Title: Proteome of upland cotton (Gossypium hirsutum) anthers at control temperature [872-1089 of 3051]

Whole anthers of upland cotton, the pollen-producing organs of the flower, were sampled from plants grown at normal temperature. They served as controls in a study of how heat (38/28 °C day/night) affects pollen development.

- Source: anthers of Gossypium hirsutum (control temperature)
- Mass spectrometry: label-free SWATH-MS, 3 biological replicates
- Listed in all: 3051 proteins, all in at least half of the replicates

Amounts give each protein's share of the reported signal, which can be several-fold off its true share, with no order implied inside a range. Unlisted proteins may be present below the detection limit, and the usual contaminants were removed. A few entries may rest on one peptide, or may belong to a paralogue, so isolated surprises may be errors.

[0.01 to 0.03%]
A0A1U8HVP5; A0A1U8I0U0; A0A1U8IQH7; A0A1U8JDF8; A0A1U8JEW0; A0A1U8JIK3; A0A1U8JYE6; A0A1U8KD36; A0A1U8KSH9; A0A1U8LK63; A0A1U8LPN2; A0A1U8M0V9; A0A1U8M5T3; A0A1U8MTK7.
A0A1U8MVA2; A0A1U8MWZ1; A0A1U8MXG3; A0A1U8MY79; A0A1U8N052; A0A1U8N506; A0A1U8N8M7; A0A1U8NH64; A0A1U8NIY7; A0A1U8NYH8; A0A1U8NZ86; A0A1U8P2Q1; A0A1U8PHU5; TGACG motif-binding factor 9.1 (A0A2S1TJH9).
Cinnamyl alcohol dehydrogenase (CAD1) [C1IC54]; MFP (E7CQZ7); Flowering locus T-like protein (FTL) [E0ADH7]; Aquaporin TIP2-1 (GhTIP2;3) [D9DBW6]; Exocyst complex component SEC10-like (I3NMV3); Calcium-transporting ATPase 1, endoplasmic reticulum-type (LOC107885955) [A0A1U8HGL0]; Mitochondrial import inner membrane translocase subunit (LOC107886038) [A0A1U8HGR5]; Acyl-coenzyme A oxidase (LOC107886061) [E9L0E1]; Nuclear transport factor 2B isoform X1 (LOC107886428) [A0A1U8HIG6]; Alanine--tRNA ligase (LOC107886901) [A0A1U8HKA4]; phosphopyruvate hydratase (LOC107887050) [A0A1U8HRT1]; Probable calcium-binding protein CML27 (LOC107887231) [A0A1U8HU70]; Pectin acetylesterase (LOC107888364) [A0A1U8HPI1]; Probable ubiquitin conjugation factor E4 (LOC107888562) [A0A1U8HXV3].
Guanosine deaminase (LOC107888756) [A0A1U8HR33]; N-carbamoylputrescine amidase (LOC107889178) [A0A1U8HSM0]; Isovaleryl-CoA dehydrogenase, mitochondrial (LOC107889251) [A0A1U8HSZ4]; 60S ribosomal protein L7-4-like (LOC107889272) [A0A1U8HSX6]; Protein CANDIDATE G-PROTEIN COUPLED RECEPTOR 7 (LOC107889725) [A0A1U8I0L9]; 2,3-dimethylmalate lyase isoform X1 (LOC107890531) [A0A1U8HWT4]; fructokinase (LOC107890543) [A0A1U8I467]; Plastid lipid-associated protein 3, chloroplastic (LOC107890605) [A0A1U8HX74]; Hsp70-Hsp90 organizing protein 3 (LOC107890655) [A0A1U8HXD3]; Dicarboxylate transporter 1, chloroplastic (LOC107891399) [A0A1U8I7G3]; Heat shock 70 kDa protein 15 (LOC107891701) [A0A1U8I1E0]; RNA helicase (LOC107891725) [A0A1U8I794]; Universal stress protein PHOS34 (LOC107891918) [A0A1U8I274]; Protein CASP (LOC107892018) [A0A1U8I9L6].
ATP-dependent Clp protease ATP-binding subunit CLPT1, chloroplastic-like (LOC107892044) [A0A1U8I2M8]; 4-hydroxy-4-methyl-2-oxoglutarate aldolase (LOC107892631) [A0A1U8IBM8]; 40S ribosomal protein S14-3 (LOC107893403) [A0A1U8IDM8]; 4-hydroxy-3-methylbut-2-enyl diphosphate reductase (LOC107894193) [A0A1U8I9L9]; D-3-phosphoglycerate dehydrogenase (LOC107894299) [D2D316]; ER membrane protein complex subunit 2 (LOC107894762) [A0A1U8IB79]; Probable aldo-keto reductase 1 (LOC107894797) [A0A1U8IBM5]; Probable aldo-keto reductase 1 (LOC107894809) [A0A1U8IBN4]; Sulfurtransferase (LOC107895128) [A0A1U8IIZ3]; Probable bifunctional methylthioribulose-1-phosphate dehydratase/enolase-phosphatase E1 isoform X1 (LOC107895267) [A0A1U8IJI3]; Stromal 70 kDa heat shock-related protein, chloroplastic (LOC107896771) [A0A1U8IH68]; Signal recognition particle 54 kDa protein (LOC107897277) [A0A1U8IJ78]; Thioredoxin H-type (LOC107897616) [A0A1U8IKG8]; Red chlorophyll catabolite reductase, chloroplastic isoform X1 (LOC107897716) [A0A1U8IS53].
Glutathione reductase (LOC107897752) [A0A1U8ISB5]; Glutathione S-transferase DHAR2 (LOC107897777) [A0A1U8IL36]; Elongation factor Ts, mitochondrial (LOC107898300) [A0A1U8ISB0]; 6,7-dimethyl-8-ribityllumazine synthase (LOC107898667) [A0A1U8ITC2]; Transmembrane 9 superfamily member (LOC107899369) [A0A1U8IVX9]; Carboxypeptidase (LOC107899384) [A0A1U8IR32]; Ketol-acid reductoisomerase, chloroplastic (LOC107900646) [A0A1U8IUQ4]; Pectin acetylesterase (LOC107900704) [A0A1U8IUY2]; ToMV susceptible protein tm-1(GCR26) (LOC107901251) [A0A1U8IX49]; Eukaryotic translation initiation factor 3 subunit H (LOC107903821) [A0A1U8J554]; ERAD-associated E3 ubiquitin-protein ligase component HRD3A (LOC107904686) [A0A1U8JEC7]; 7-methyl-GTP pyrophosphatase isoform X1 (LOC107904952) [A0A1U8J9I2]; Pyruvate kinase (LOC107905348) [A0A1U8JGQ9]; H(+)-exporting diphosphatase (LOC107906449) [A0A1U8JF59].
Glycosyltransferase (LOC107906713) [A0A1U8JKS8]; Proteasome subunit alpha type (LOC107906743) [A0A1U8JGF0]; La protein 1 (LOC107906952) [A0A1U8JGY2]; methylmalonate-semialdehyde dehydrogenase (CoA acylating) (LOC107908920) [A0A1U8JSF7]; Coiled-coil-helix-coiled-coil-helix domain-containing protein 10, mitochondrial (LOC107908922) [A0A1U8JN66]; Small nuclear ribonucleoprotein E (LOC107909182) [A0A1U8JTM2]; Pyruvate dehydrogenase E1 component subunit alpha (LOC107909608) [A0A1U8JR02]; Serine hydroxymethyltransferase (LOC107910342) [A0A1U8JY21]; 60S ribosomal protein L3 (LOC107910462) [A0A1U8JYG8]; phosphoglycerate mutase (2,3-diphosphoglycerate-independent) (LOC107910752) [A0A1U8JVB8]; Proline iminopeptidase (LOC107911498) [A0A1U8JX09]; Heparanase-like protein 3 (LOC107912568) [A0A1U8K6P7]; ATP phosphoribosyltransferase (LOC107913812) [A0A1U8KAG3]; alanine transaminase (LOC107913835) [A0A1U8K672].
Arginase 1, mitochondrial (LOC107914032) [A0A1U8K6W7]; Monothiol glutaredoxin-S15, mitochondrial (LOC107914251) [A0A1U8K7W7]; Ultraviolet-B receptor UVR8 (LOC107914445) [A0A1U8KD20]; T-complex protein 1 subunit gamma (LOC107914458) [A0A1U8K8P3]; fructokinase (LOC107914659) [A0A1U8K9F3]; Major pollen allergen Bet v 1-E (LOC107915088) [A0A1U8KG55]; 40S ribosomal protein S27 (LOC107915457) [A0A1U8KGL9]; Probable peroxygenase 3 (LOC107915922) [A0A1U8KDP9]; ATP synthase subunit delta', mitochondrial (LOC107916081) [A0A1U8KE18]; Peroxisomal fatty acid beta-oxidation multifunctional protein MFP2 (LOC107916181) [A0A1U8KIN9]; Beta-fructofuranosidase, insoluble isoenzyme CWINV1 (LOC107916374) [A0A1U8KJJ5]; Mitochondrial import inner membrane translocase subunit TIM23-2 (LOC107916399) [A0A1U8KFG5]; Desiccation-related protein PCC13-62 (LOC107917403) [A0A1U8KIG3]; Beta-hexosaminidase (LOC107917939) [A0A1U8KQ79].
MLP-like protein 43 (LOC107918213) [A0A1U8KQG5]; Uncharacterized protein LOC107918283 (LOC107918283) [A0A1U8KLJ5]; Delta(3,5)-Delta(2,4)-dienoyl-CoA isomerase, peroxisomal (LOC107919096) [A0A1U8KTR3]; Heat shock cognate protein 80 (LOC107919928) [A0A1U8KQZ7]; Patellin-3 (LOC107919999) [A0A1U8KR63]; Transmembrane emp24 domain-containing protein p24delta9 (LOC107920188) [A0A1U8KW08]; Single-stranded DNA-binding protein WHY1, chloroplastic isoform X3 (LOC107920217) [A0A1U8KS48]; transaldolase (LOC107920503) [D6N3G8]; ATP-dependent Clp protease proteolytic subunit (LOC107920787) [A0A1U8KUJ0]; Heat shock cognate protein 80 (LOC107922010) [A0A1U8L2S8]; Ribosomal RNA small subunit methyltransferase G-like (LOC107922027) [A0A1U8KY38]; Syntaxin-51 (LOC107922298) [A0A1U8KZ96]; Alpha-soluble NSF attachment protein 2 (LOC107922865) [A0A1U8L5Z7]; Glyceraldehyde-3-phosphate dehydrogenase (LOC107924026) [A0A1U8L578].
Nuclear transport factor 2 isoform X2 (LOC107924312) [A0A1U8L6F4]; Probable fructokinase-5 (LOC107925844) [A0A1U8LFB1]; Probable eukaryotic translation initiation factor 5-1 (LOC107925917) [A0A1U8LFK5]; RNA-binding KH domain-containing protein PEPPER isoform X1 (LOC107926280) [A0A1U8LHC8]; Ras-related protein RABH1b (LOC107926324) [A0A1U8MJS6]; 40S ribosomal protein S17-like (LOC107926441) [A0A1U8LDU1]; Probable cytosolic iron-sulfur protein assembly protein CIAO1 homolog (LOC107928223) [A0A1U8LN63]; Transmembrane emp24 domain-containing protein p24beta3 (LOC107929172) [A0A1U8LNC1]; GTP-binding protein YPTM2 (LOC107929398) [A0A1U8LSA0]; 6-phosphogluconolactonase (LOC107929572) [A0A1U8LSY9]; NPL4-like protein 1 (LOC107930150) [A0A1U8LVF3]; Glutamate decarboxylase (LOC107931028) [A0A1U8LY05]; 26S proteasome non-ATPase regulatory subunit 6 homolog (LOC107931472) [A0A1U8LW88]; 60S acidic ribosomal protein P2B (LOC107932513) [A0A1U8M3A5].
Enoyl-CoA delta isomerase 2, peroxisomal (LOC107933094) [A0A1U8M5C0]; 23.6 kDa heat shock protein, mitochondrial isoform X2 (LOC107933459) [A0A1U8M2Z7]; Conserved oligomeric Golgi complex subunit 7 (LOC107933484) [A0A1U8M318]; Syntaxin-22 (LOC107933571) [A0A1U8M6K8]; Cyclase-like protein 2 (LOC107934145) [A0A1U8M5A2]; phosphoglycolate phosphatase (LOC107934292) [A0A1U8M5R7]; Stemmadenine O-acetyltransferase (LOC107934546) [A0A1U8M6P5]; Ras-related protein RABF1 (LOC107934553) [A0A1U8MAB5]; 60S ribosomal protein L35a-1 (LOC107935464) [A0A1U8M9X3]; Sodium/calcium exchanger NCL (LOC107935658) [A0A1U8MAB6]; Prefoldin subunit 6 (LOC107935883) [A0A1U8MB49]; E1 ubiquitin-activating enzyme (LOC107936043) [A0A1U8MF38]; Fatty-acid-binding protein 1 (LOC107936510) [A0A1U8MD09]; Small ribosomal subunit protein bS18c (LOC107937026) [A0A1U8MF81].
CCT-beta (LOC107937568) [A0A1U8MGP5]; Protein STRICTOSIDINE SYNTHASE-LIKE 5 (LOC107937805) [A0A1U8ML70]; COP9 signalosome complex subunit 5a isoform X1 (LOC107937923) [A0A1U8MHZ6]; Glycoprotease 2 (LOC107938720) [A0A1U8MPA9]; anthranilate phosphoribosyltransferase (LOC107939302) [A0A1U8MMS0]; TOM1-like protein 1 (LOC107940253) [A0A1U8MUG8]; 5-methyltetrahydropteroyltriglutamate--homocysteine S-methyltransferase (LOC107940419) [A0A1U8MR50]; Ribonuclease 1 (LOC107940649) [A0A1U8MRU8]; Coatomer subunit epsilon (LOC107941169) [A0A1U8MX74]; Ribosomal protein (LOC107941273) [A0A1U8MU22]; Elongation factor P isoform X1 (LOC107941819) [A0A1U8MZD7]; Eukaryotic translation initiation factor (LOC107942481) [A0A1U8MXS2]; NADH dehydrogenase [ubiquinone] 1 beta subcomplex subunit 7 (LOC107942778) [A0A1U8MYW0]; Haloacid dehalogenase-like hydrolase domain-containing protein Sgpp isoform X2 (LOC107943055) [A0A1U8N399].
phenylalanine--tRNA ligase (LOC107943081) [A0A1U8N384]; ornithine carbamoyltransferase (LOC107943527) [A0A1U8N4J3]; Ribosomal protein (LOC107943561) [A0A1U8N4P7]; Eukaryotic translation initiation factor 3 subunit G (LOC107943593) [A0A1U8N177]; transaldolase (LOC107943944) [A0A1U8N2I1]; Transmembrane emp24 domain-containing protein p24delta4 (LOC107945114) [A0A1U8N665]; D-3-phosphoglycerate dehydrogenase (LOC107945142) [A0A1U8N698]; ATP-dependent Clp protease proteolytic subunit (LOC107945152) [A0A1U8N5X9]; Probable inactive purple acid phosphatase 29 (LOC107945930) [A0A1U8N909]; proline--tRNA ligase (LOC107945987) [A0A1U8N968]; UMP-CMP kinase (LOC107946852) [A0A1U8NG93]; NADH dehydrogenase [ubiquinone] 1 alpha subcomplex assembly factor 3 (LOC107948577) [A0A1U8NHT8]; Protein SLOW GREEN 1, chloroplastic (LOC107948871) [A0A1U8NJK3]; NADPH-dependent aldo-keto reductase, chloroplastic (LOC107948915) [A0A1U8NJ05].
Acyl-coenzyme A thioesterase 13 (LOC107950209) [A0A1U8NRB7]; 6-phosphogluconate dehydrogenase, decarboxylating (LOC107950381) [A0A1U8NRN0]; PLAT domain-containing protein 3 (LOC107950467) [A0A1U8NRV8]; alpha-1,2-Mannosidase (LOC107951043) [A0A1U8NRF7]; DNA repair RAD52-like protein 1, mitochondrial (LOC107951102) [A0A1U8NRB0]; phosphoglycerate mutase (2,3-diphosphoglycerate-independent) (LOC107951353) [A0A1U8NSA4]; Probable N-succinyldiaminopimelate aminotransferase DapC (LOC107951450) [A0A1U8NSP5]; Dihydrolipoyl dehydrogenase (LOC107951589) [D2D319]; Nuclear pore complex protein NUP50A-like (LOC107951997) [A0A1U8NLP8]; glutamate-1-semialdehyde 2,1-aminomutase (LOC107953580) [A0A1U8P2I2]; Ribosomal protein L15 (LOC107953634) [A0A1U8P2A4]; Signal recognition particle receptor subunit alpha-like (LOC107953791) [A0A1U8P0F4]; NADP-dependent glyceraldehyde-3-phosphate dehydrogenase (LOC107953798) [A0A1U8P0F6]; Pyrroline-5-carboxylate reductase (LOC107953821) [A0A1U8P0U3].
Uncharacterized protein (LOC107954270) [A0A1U8P4L4]; Late embryogenesis abundant protein Lea14-A (LOC107954515) [A0A1U8P389]; Glycosyltransferase (LOC107954867) [A0A1U8P727]; Adenylosuccinate lyase (LOC107955158) [A0A1U8P576]; Chloroplast envelope quinone oxidoreductase homolog (LOC107955391) [A0A1U8P8N8]; phosphoserine transaminase (LOC107955620) [A0A1U8P6Q9]; 60S ribosomal protein L38 isoform X2 (LOC107957186) [A0A1U8PCV1]; COP9 signalosome complex subunit 1 isoform X1 (LOC107957264) [A0A1U8PD71]; 26S proteasome non-ATPase regulatory subunit 14 homolog (LOC107958106) [A0A1U8PG65]; Prostaglandin E synthase 2 (LOC107958209) [A0A1U8PE11]; Serine/threonine-protein phosphatase 2A 55 kDa regulatory subunit B (LOC107958427) [A0A1U8PHL5]; Uncharacterized protein isoform X1 (LOC107958883) [A0A1U8PGC5]; 60S ribosomal protein L12-3 (LOC107962779) [A0A1U8PUG6]; Acetyl-CoA acetyltransferase, cytosolic 1 isoform X1 (LOC107963730) [A0A1U8PX02].
Signal peptidase complex subunit 3 (LOC107963871) [A0A1U8PXK0]; Lactoylglutathione lyase (LOC107963915) [A0A1U8PXT1]; Pectinesterase (LOC121224284) [A0A1U8PCZ3]; Peroxidase (POX6) [C9WF06]; Putative GTP-binding protein (Q6DXU0); aminobutyraldehyde dehydrogenase (Q6S9W9); Translationally controlled tumor protein (TCTP1) [A0A075C4Z3]; Tubulin alpha chain (TUA8) [A9PL17].